Title: Protein content of cisplatin-sensitive human MDA-MB-231 triple-negative breast cancer cells [1-207 of 4150]

MDA-MB-231 is a widely used human breast cancer cell line that lacks estrogen, progesterone and HER2 receptors, making it a standard model of triple-negative disease. Whole-cell proteomes were measured by data-independent acquisition mass spectrometry in the cisplatin-sensitive form of the line. This form serves as the reference for a cisplatin-resistant derivative.

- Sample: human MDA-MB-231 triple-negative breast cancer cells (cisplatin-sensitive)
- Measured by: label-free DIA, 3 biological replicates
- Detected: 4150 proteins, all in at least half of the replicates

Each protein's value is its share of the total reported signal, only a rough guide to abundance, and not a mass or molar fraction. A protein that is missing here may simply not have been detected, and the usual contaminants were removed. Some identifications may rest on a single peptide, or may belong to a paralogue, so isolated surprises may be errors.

{"gene": "H2AC21", "protein": "Histone H2A type 2-B", "share (ppm)": 55000}
{"gene": "H2BC12/H2BC12L/H2BC5/…", "protein": "Histone H2B type 1-K", "share (ppm)": 45000}
{"gene": "EEF1A1", "protein": "Elongation factor 1-alpha 1", "share (ppm)": 26000}
{"gene": "H4C1", "protein": "Histone H4", "share (ppm)": 25000}
{"gene": "H2AC20/H2AC18", "protein": "Histone H2A type 2-C", "share (ppm)": 25000}
{"gene": "H3-7", "protein": "Histone H3-7", "share (ppm)": 20000}
{"gene": "ACTB/ACTG1", "protein": "Actin, cytoplasmic 1", "share (ppm)": 15000}
{"gene": "HSP90AB1", "protein": "Heat shock protein HSP 90-beta", "share (ppm)": 13000}
{"gene": "HSPA8", "protein": "Heat shock cognate 71 kDa protein", "share (ppm)": 9600}
{"gene": "H3-3A", "protein": "Histone H3.3", "share (ppm)": 9500}
{"gene": "TUBA4A", "protein": "Tubulin alpha-4A chain", "share (ppm)": 8800}
{"gene": "AHNAK", "protein": "Neuroblast differentiation-associated protein AHNAK", "share (ppm)": 8400}
{"gene": "VIM", "protein": "Vimentin", "share (ppm)": 7400}
{"gene": "H1-4/H1-3/H1-2", "protein": "Histone H1.4", "share (ppm)": 6400}
{"gene": "PPIA", "protein": "Peptidyl-prolyl cis-trans isomerase A", "share (ppm)": 6000}
{"gene": "PFN1", "protein": "Profilin-1", "share (ppm)": 5600}
{"gene": "NME1", "protein": "Nucleoside diphosphate kinase A", "share (ppm)": 5100}
{"gene": "HSPA5", "protein": "Endoplasmic reticulum chaperone BiP", "share (ppm)": 5000}
{"gene": "TUBA1C", "protein": "Tubulin alpha-1C chain", "share (ppm)": 4800}
{"gene": "LGALS1", "protein": "Galectin-1", "share (ppm)": 4600}
{"gene": "RAN", "protein": "GTP-binding nuclear protein Ran", "share (ppm)": 4500}
{"gene": "HSP90B1", "protein": "Endoplasmin", "share (ppm)": 3900}
{"gene": "HNRNPA2B1", "protein": "Heterogeneous nuclear ribonucleoproteins A2/B1", "share (ppm)": 3400}
{"gene": "TUBB", "protein": "Tubulin beta chain", "share (ppm)": 3300}
{"gene": "SLC25A5", "protein": "ADP/ATP translocase 2", "share (ppm)": 3200}
{"gene": "LDHA", "protein": "L-lactate dehydrogenase A chain", "share (ppm)": 3200}
{"gene": "PRDX4", "protein": "Peroxiredoxin-4", "share (ppm)": 3200}
{"gene": "H1-5", "protein": "Histone H1.5", "share (ppm)": 3100}
{"gene": "HSPE1", "protein": "10 kDa heat shock protein, mitochondrial", "share (ppm)": 3100}
{"gene": "RPS14", "protein": "Small ribosomal subunit protein uS11", "share (ppm)": 3000}
{"gene": "PRDX1", "protein": "Peroxiredoxin-1", "share (ppm)": 3000}
{"gene": "HSPD1", "protein": "60 kDa heat shock protein, mitochondrial", "share (ppm)": 2900}
{"gene": "RPS3", "protein": "Small ribosomal subunit protein uS3", "share (ppm)": 2900}
{"gene": "ENO1", "protein": "Alpha-enolase", "share (ppm)": 2900}
{"gene": "YWHAE", "protein": "14-3-3 protein epsilon", "share (ppm)": 2800}
{"gene": "PKM", "protein": "Pyruvate kinase PKM", "share (ppm)": 2600}
{"gene": "MDH2", "protein": "Malate dehydrogenase, mitochondrial", "share (ppm)": 2600}
{"gene": "ATP5F1A", "protein": "ATP synthase F(1) complex subunit alpha, mitochondrial", "share (ppm)": 2600}
{"gene": "RPS25", "protein": "Small ribosomal subunit protein eS25", "share (ppm)": 2500}
{"gene": "S100A11", "protein": "Protein S100-A11", "share (ppm)": 2500}
{"gene": "RPS26", "protein": "Small ribosomal subunit protein eS26", "share (ppm)": 2400}
{"gene": "PDIA3", "protein": "Protein disulfide-isomerase A3", "share (ppm)": 2400}
{"gene": "ALDOA", "protein": "Fructose-bisphosphate aldolase A", "share (ppm)": 2400}
{"gene": "ATP5F1B", "protein": "ATP synthase F(1) complex subunit beta, mitochondrial", "share (ppm)": 2200}
{"gene": "SLC25A3", "protein": "Solute carrier family 25 member 3", "share (ppm)": 2200}
{"gene": "RPL36", "protein": "Large ribosomal subunit protein eL36", "share (ppm)": 2200}
{"gene": "RPS15A", "protein": "Small ribosomal subunit protein uS8", "share (ppm)": 2100}
{"gene": "RPS20", "protein": "Small ribosomal subunit protein uS10", "share (ppm)": 2100}
{"gene": "ANXA2", "protein": "Annexin A2", "share (ppm)": 2100}
{"gene": "P4HB", "protein": "Protein disulfide-isomerase", "share (ppm)": 2100}
{"gene": "RPL36A", "protein": "Large ribosomal subunit protein eL42", "share (ppm)": 2100}
{"gene": "PHGDH", "protein": "D-3-phosphoglycerate dehydrogenase", "share (ppm)": 2000}
{"gene": "RPS4X", "protein": "Small ribosomal subunit protein eS4, X isoform", "share (ppm)": 2000}
{"gene": "RPL31", "protein": "Large ribosomal subunit protein eL31", "share (ppm)": 2000}
{"gene": "RPSA", "protein": "Small ribosomal subunit protein uS2", "share (ppm)": 2000}
{"gene": "LMNA", "protein": "Prelamin-A/C", "share (ppm)": 2000}
{"gene": "RAB33B", "protein": "Ras-related protein Rab-33B", "share (ppm)": 2000}
{"gene": "MSN", "protein": "Moesin", "share (ppm)": 1900}
{"gene": "RPL19", "protein": "Large ribosomal subunit protein eL19", "share (ppm)": 1900}
{"gene": "HNRNPK", "protein": "Heterogeneous nuclear ribonucleoprotein K", "share (ppm)": 1900}
{"gene": "RPS8", "protein": "Small ribosomal subunit protein eS8", "share (ppm)": 1900}
{"gene": "XPNPEP3", "protein": "Xaa-Pro aminopeptidase 3", "share (ppm)": 1900}
{"gene": "HNRNPD", "protein": "Heterogeneous nuclear ribonucleoprotein D0", "share (ppm)": 1900}
{"gene": "RPS6", "protein": "Small ribosomal subunit protein eS6", "share (ppm)": 1900}
{"gene": "EEF2", "protein": "Elongation factor 2", "share (ppm)": 1900}
{"gene": "RPS27", "protein": "Small ribosomal subunit protein eS27", "share (ppm)": 1900}
{"gene": "RPL8", "protein": "Large ribosomal subunit protein uL2", "share (ppm)": 1900}
{"gene": "EIF4A1", "protein": "Eukaryotic initiation factor 4A-I", "share (ppm)": 1800}
{"gene": "TPI1", "protein": "Triosephosphate isomerase", "share (ppm)": 1800}
{"gene": "RACK1", "protein": "Small ribosomal subunit protein RACK1", "share (ppm)": 1800}
{"gene": "RPS9", "protein": "Small ribosomal subunit protein uS4", "share (ppm)": 1800}
{"gene": "GSTM3/GSTM2/GSTM5", "protein": "Glutathione S-transferase Mu 3", "share (ppm)": 1800}
{"gene": "CFL1", "protein": "Cofilin-1", "share (ppm)": 1800}
{"gene": "GAPDH", "protein": "Glyceraldehyde-3-phosphate dehydrogenase", "share (ppm)": 1800}
{"gene": "HSPA9", "protein": "Stress-70 protein, mitochondrial", "share (ppm)": 1700}
{"gene": "RPL27", "protein": "Large ribosomal subunit protein eL27", "share (ppm)": 1700}
{"gene": "NME2P1/NME2", "protein": "Putative nucleoside diphosphate kinase", "share (ppm)": 1700}
{"gene": "RPS28", "protein": "Small ribosomal subunit protein eS28", "share (ppm)": 1700}
{"gene": "YWHAQ", "protein": "14-3-3 protein theta", "share (ppm)": 1700}
{"gene": "DDX17", "protein": "Probable ATP-dependent RNA helicase DDX17", "share (ppm)": 1700}
{"gene": "RPS5", "protein": "Small ribosomal subunit protein uS7", "share (ppm)": 1700}
{"gene": "RAB1A", "protein": "Ras-related protein Rab-1A", "share (ppm)": 1700}
{"gene": "NPM1", "protein": "Nucleophosmin", "share (ppm)": 1700}
{"gene": "RPS3A", "protein": "Small ribosomal subunit protein eS1", "share (ppm)": 1700}
{"gene": "RPS13", "protein": "Small ribosomal subunit protein uS15", "share (ppm)": 1700}
{"gene": "RPS27A", "protein": "Ubiquitin-ribosomal protein eS31 fusion protein", "share (ppm)": 1700}
{"gene": "AKR1B1", "protein": "Aldo-keto reductase family 1 member B1", "share (ppm)": 1700}
{"gene": "NCL", "protein": "Nucleolin", "share (ppm)": 1700}
{"gene": "TUBB4A", "protein": "Tubulin beta-4A chain", "share (ppm)": 1600}
{"gene": "RPL13", "protein": "Large ribosomal subunit protein eL13", "share (ppm)": 1600}
{"gene": "RPL15", "protein": "Large ribosomal subunit protein eL15", "share (ppm)": 1600}
{"gene": "MT2A/MT1E/MT1G/…", "protein": "Metallothionein-2", "share (ppm)": 1600}
{"gene": "ACTN4", "protein": "Alpha-actinin-4", "share (ppm)": 1600}
{"gene": "RPS18", "protein": "Small ribosomal subunit protein uS13", "share (ppm)": 1600}
{"gene": "EEF1D", "protein": "Elongation factor 1-delta", "share (ppm)": 1600}
{"gene": "PTGES3", "protein": "Prostaglandin E synthase 3", "share (ppm)": 1500}
{"gene": "RPL10A", "protein": "Large ribosomal subunit protein uL1", "share (ppm)": 1500}
{"gene": "GCN1", "protein": "Stalled ribosome sensor GCN1", "share (ppm)": 1500}
{"gene": "ANXA5", "protein": "Annexin A5", "share (ppm)": 1500}
{"gene": "RPL12", "protein": "Large ribosomal subunit protein uL11", "share (ppm)": 1500}
{"gene": "VCP", "protein": "Transitional endoplasmic reticulum ATPase", "share (ppm)": 1500}
{"gene": "HNRNPU", "protein": "Heterogeneous nuclear ribonucleoprotein U", "share (ppm)": 1500}
{"gene": "PRDX6", "protein": "Peroxiredoxin-6", "share (ppm)": 1500}
{"gene": "RPL10", "protein": "Large ribosomal subunit protein uL16", "share (ppm)": 1500}
{"gene": "RPL6", "protein": "Large ribosomal subunit protein eL6", "share (ppm)": 1500}
{"gene": "PDIA6", "protein": "Protein disulfide-isomerase A6", "share (ppm)": 1500}
{"gene": "RPL17", "protein": "Large ribosomal subunit protein uL22", "share (ppm)": 1400}
{"gene": "RPL7A", "protein": "Large ribosomal subunit protein eL8", "share (ppm)": 1400}
{"gene": "ACTBL2", "protein": "Beta-actin-like protein 2", "share (ppm)": 1400}
{"gene": "CANX", "protein": "Calnexin", "share (ppm)": 1400}
{"gene": "RPL27A", "protein": "Large ribosomal subunit protein uL15", "share (ppm)": 1400}
{"gene": "S100A6", "protein": "Protein S100-A6", "share (ppm)": 1400}
{"gene": "CCT8", "protein": "T-complex protein 1 subunit theta", "share (ppm)": 1400}
{"gene": "RPL26", "protein": "Large ribosomal subunit protein uL24", "share (ppm)": 1400}
{"gene": "STIP1", "protein": "Stress-induced-phosphoprotein 1", "share (ppm)": 1400}
{"gene": "RPS16", "protein": "Small ribosomal subunit protein uS9", "share (ppm)": 1400}
{"gene": "ANXA3", "protein": "Annexin A3", "share (ppm)": 1400}
{"gene": "HSP90AA1", "protein": "Heat shock protein HSP 90-alpha", "share (ppm)": 1400}
{"gene": "RPS2", "protein": "Small ribosomal subunit protein uS5", "share (ppm)": 1400}
{"gene": "ENO2", "protein": "Gamma-enolase", "share (ppm)": 1300}
{"gene": "RPL4", "protein": "Large ribosomal subunit protein uL4", "share (ppm)": 1300}
{"gene": "SHMT2", "protein": "Serine hydroxymethyltransferase, mitochondrial", "share (ppm)": 1300}
{"gene": "PCNA", "protein": "Proliferating cell nuclear antigen", "share (ppm)": 1300}
{"gene": "PGAM1", "protein": "Phosphoglycerate mutase 1", "share (ppm)": 1300}
{"gene": "EEF1G", "protein": "Elongation factor 1-gamma", "share (ppm)": 1300}
{"gene": "RPL23", "protein": "Large ribosomal subunit protein uL14", "share (ppm)": 1300}
{"gene": "CCT4", "protein": "T-complex protein 1 subunit delta", "share (ppm)": 1300}
{"gene": "MYH9", "protein": "Myosin-9", "share (ppm)": 1300}
{"gene": "UBE2N", "protein": "Ubiquitin-conjugating enzyme E2 N", "share (ppm)": 1300}
{"gene": "YBX1", "protein": "Y-box-binding protein 1", "share (ppm)": 1300}
{"gene": "PGK1", "protein": "Phosphoglycerate kinase 1", "share (ppm)": 1300}
{"gene": "PPIB", "protein": "Peptidyl-prolyl cis-trans isomerase B", "share (ppm)": 1300}
{"gene": "H2AZ1/H2AZ2", "protein": "Histone H2A.Z", "share (ppm)": 1300}
{"gene": "RPS11", "protein": "Small ribosomal subunit protein uS17", "share (ppm)": 1200}
{"gene": "KATNAL2", "protein": "Katanin p60 ATPase-containing subunit A-like 2", "share (ppm)": 1200}
{"gene": "EEF1B2", "protein": "Elongation factor 1-beta", "share (ppm)": 1200}
{"gene": "RPL18A", "protein": "Large ribosomal subunit protein eL20", "share (ppm)": 1200}
{"gene": "CCT3", "protein": "T-complex protein 1 subunit gamma", "share (ppm)": 1200}
{"gene": "EIF5A", "protein": "Eukaryotic translation initiation factor 5A-1", "share (ppm)": 1200}
{"gene": "RPL30", "protein": "Large ribosomal subunit protein eL30", "share (ppm)": 1200}
{"gene": "HINT1", "protein": "Adenosine 5'-monophosphoramidase HINT1", "share (ppm)": 1200}
{"gene": "CALR", "protein": "Calreticulin", "share (ppm)": 1200}
{"gene": "MYL6", "protein": "Myosin light polypeptide 6", "share (ppm)": 1200}
{"gene": "FKBP4", "protein": "Peptidyl-prolyl cis-trans isomerase FKBP4", "share (ppm)": 1200}
{"gene": "RPLP2", "protein": "Large ribosomal subunit protein P2", "share (ppm)": 1200}
{"gene": "RPS12", "protein": "Small ribosomal subunit protein eS12", "share (ppm)": 1200}
{"gene": "CCT5", "protein": "T-complex protein 1 subunit epsilon", "share (ppm)": 1200}
{"gene": "ANXA1", "protein": "Annexin A1", "share (ppm)": 1200}
{"gene": "HNRNPF", "protein": "Heterogeneous nuclear ribonucleoprotein F", "share (ppm)": 1200}
{"gene": "GDI2", "protein": "Rab GDP dissociation inhibitor beta", "share (ppm)": 1200}
{"gene": "RPL35A", "protein": "Large ribosomal subunit protein eL33", "share (ppm)": 1100}
{"gene": "PEBP1", "protein": "Phosphatidylethanolamine-binding protein 1", "share (ppm)": 1100}
{"gene": "PA2G4", "protein": "Proliferation-associated protein 2G4", "share (ppm)": 1100}
{"gene": "PABPC1", "protein": "Polyadenylate-binding protein 1", "share (ppm)": 1100}
{"gene": "RPL5", "protein": "Large ribosomal subunit protein uL18", "share (ppm)": 1100}
{"gene": "RPS7", "protein": "Small ribosomal subunit protein eS7", "share (ppm)": 1100}
{"gene": "SRSF2", "protein": "Serine/arginine-rich splicing factor 2", "share (ppm)": 1100}
{"gene": "BANF1", "protein": "Barrier-to-autointegration factor", "share (ppm)": 1100}
{"gene": "HNRNPA1", "protein": "Heterogeneous nuclear ribonucleoprotein A1", "share (ppm)": 1100}
{"gene": "TAGLN3", "protein": "Transgelin-3", "share (ppm)": 1100}
{"gene": "SERPINH1", "protein": "Serpin H1", "share (ppm)": 1100}
{"gene": "RPS10", "protein": "Small ribosomal subunit protein eS10", "share (ppm)": 1100}
{"gene": "RAC1", "protein": "Ras-related C3 botulinum toxin substrate 1", "share (ppm)": 1100}
{"gene": "YWHAG", "protein": "14-3-3 protein gamma", "share (ppm)": 1000}
{"gene": "FLNA", "protein": "Filamin-A", "share (ppm)": 1000}
{"gene": "PCBP1", "protein": "Poly(rC)-binding protein 1", "share (ppm)": 1000}
{"gene": "CCT7", "protein": "T-complex protein 1 subunit eta", "share (ppm)": 1000}
{"gene": "PCBP2", "protein": "Poly(rC)-binding protein 2", "share (ppm)": 1000}
{"gene": "SLC25A4", "protein": "ADP/ATP translocase 1", "share (ppm)": 1000}
{"gene": "RPL18", "protein": "Large ribosomal subunit protein eL18", "share (ppm)": 1000}
{"gene": "ASS1", "protein": "Argininosuccinate synthase", "share (ppm)": 1000}
{"gene": "HNRNPC", "protein": "Heterogeneous nuclear ribonucleoproteins C1/C2", "share (ppm)": 1000}
{"gene": "TKT", "protein": "Transketolase", "share (ppm)": 990}
{"gene": "ACO2", "protein": "Aconitate hydratase, mitochondrial", "share (ppm)": 990}
{"gene": "CLTC", "protein": "Clathrin heavy chain 1", "share (ppm)": 980}
{"gene": "RPL13A", "protein": "Large ribosomal subunit protein uL13", "share (ppm)": 980}
{"gene": "WDR1", "protein": "WD repeat-containing protein 1", "share (ppm)": 980}
{"gene": "RPL37A", "protein": "Large ribosomal subunit protein eL43", "share (ppm)": 970}
{"gene": "CS", "protein": "Citrate synthase, mitochondrial", "share (ppm)": 960}
{"gene": "RPS19", "protein": "Small ribosomal subunit protein eS19", "share (ppm)": 960}
{"gene": "RPL7", "protein": "Large ribosomal subunit protein uL30", "share (ppm)": 940}
{"gene": "TPM2", "protein": "Tropomyosin beta chain", "share (ppm)": 920}
{"gene": "SUB1", "protein": "Activated RNA polymerase II transcriptional coactivator p15", "share (ppm)": 900}
{"gene": "CCT2", "protein": "T-complex protein 1 subunit beta", "share (ppm)": 900}
{"gene": "STMN1", "protein": "Stathmin", "share (ppm)": 880}
{"gene": "CLIC1", "protein": "Chloride intracellular channel protein 1", "share (ppm)": 870}
{"gene": "RPL28", "protein": "Large ribosomal subunit protein eL28", "share (ppm)": 870}
{"gene": "RPL23A", "protein": "Large ribosomal subunit protein uL23", "share (ppm)": 860}
{"gene": "NACA", "protein": "Nascent polypeptide-associated complex subunit alpha, muscle-specific form", "share (ppm)": 860}
{"gene": "PSAT1", "protein": "Phosphoserine aminotransferase", "share (ppm)": 850}
{"gene": "AARS1", "protein": "Alanine--tRNA ligase, cytoplasmic", "share (ppm)": 850}
{"gene": "CALM1/CALM2/CALM3", "protein": "Calmodulin-1", "share (ppm)": 840}
{"gene": "FAU", "protein": "Ubiquitin-like FUBI-ribosomal protein eS30 fusion protein", "share (ppm)": 840}
{"gene": "SRSF3", "protein": "Serine/arginine-rich splicing factor 3", "share (ppm)": 840}
{"gene": "TAGLN2", "protein": "Transgelin-2", "share (ppm)": 830}
{"gene": "ALDH2", "protein": "Aldehyde dehydrogenase, mitochondrial", "share (ppm)": 830}
{"gene": "RHOA", "protein": "Transforming protein RhoA", "share (ppm)": 830}
{"gene": "PLEC", "protein": "Plectin", "share (ppm)": 830}
{"gene": "LRRC59", "protein": "Leucine-rich repeat-containing protein 59", "share (ppm)": 820}
{"gene": "RPL22L1", "protein": "Ribosomal protein eL22-like", "share (ppm)": 820}
{"gene": "PSAP", "protein": "Prosaposin", "share (ppm)": 820}
{"gene": "MYL12B/MYL12A", "protein": "Myosin regulatory light chain 12B", "share (ppm)": 810}
{"gene": "SRSF1", "protein": "Serine/arginine-rich splicing factor 1", "share (ppm)": 810}
{"gene": "HNRNPA3", "protein": "Heterogeneous nuclear ribonucleoprotein A3", "share (ppm)": 800}
{"gene": "MT1F", "protein": "Metallothionein-1F", "share (ppm)": 800}
{"gene": "PRDX2", "protein": "Peroxiredoxin-2", "share (ppm)": 800}
{"gene": "VAT1", "protein": "Synaptic vesicle membrane protein VAT-1 homolog", "share (ppm)": 790}

Histones dominate the top of the list, followed by elongation factor 1-alpha, actin, tubulins and heat shock chaperones, as is typical of a whole-cell lysate. Vimentin and galectin-1 rank high, in keeping with the mesenchymal character of this cell line.